CMTM8 (CKLF-like MARVEL transmembrane domain-containing protein 8) in Homo sapiens [Q8IZV2]

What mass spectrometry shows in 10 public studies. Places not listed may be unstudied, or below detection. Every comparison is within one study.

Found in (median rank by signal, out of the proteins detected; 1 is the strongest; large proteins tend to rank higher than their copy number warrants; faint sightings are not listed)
• hepatocytes — rank 2700 of 5100 (1 study)
• liver — rank 2800 of 4800 (3 studies, 2800 to 4500)

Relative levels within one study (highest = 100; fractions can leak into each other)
• hepatocytes 100, Kupffer cells 24, hepatic stellate cells 5

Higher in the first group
• H9 human embryonic stem cells differentiating into induced neurons by NGN2 induction; day 1 vs day 0 of neuronal differentiation: 1.8x (n=2)
• H9 human embryonic stem cells differentiating into induced neurons by NGN2 induction; day 2 vs day 0 of neuronal differentiation: 1.8x (n=2)
• primary human hepatocytes in culture; interleukin-6 plus diclofenac vs interleukin-6 alone (6 h): 2.8x (n=3)

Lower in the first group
• human Huh7 hepatoma cells; 10 mM FAC with copper vs 10 mM FAC alone: 1.5x (n=4)
• H9 human embryonic stem cells differentiating into induced neurons by NGN2 induction; day 8 vs day 0 of neuronal differentiation: 2x (n=2)
• H9 human embryonic stem cells differentiating into induced neurons by NGN2 induction; day 10 vs day 0 of neuronal differentiation: 2.4x (n=2)
• H9 human embryonic stem cells differentiating into induced neurons by NGN2 induction; day 12 vs day 0 of neuronal differentiation: 3.3x (n=2)
• human induced pluripotent stem cells differentiated into keratinocytes in culture; passage 0 vs day 17 of differentiation: 4.2x (n=5)

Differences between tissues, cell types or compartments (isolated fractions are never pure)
• Homo sapiens; hepatic stellate cells vs hepatocytes: 20x lower (n=3)

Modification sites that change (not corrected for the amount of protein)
• S17 phosphorylation (Q8IZV2): human OVCAR5 ovarian cancer cells; cisplatin for 24 h vs untreated, V5-CT45 cells: 3.6x higher (n=4)
• S18 phosphorylation (Q8IZV2): human ML-1 cells; 10% serum (10 min) vs untreated: 3.7x lower (n=4)
• S18 phosphorylation (Q8IZV2): human OVCAR5 ovarian cancer cells; cisplatin for 24 h vs untreated, V5-CT45 cells: 3.2x higher (n=4)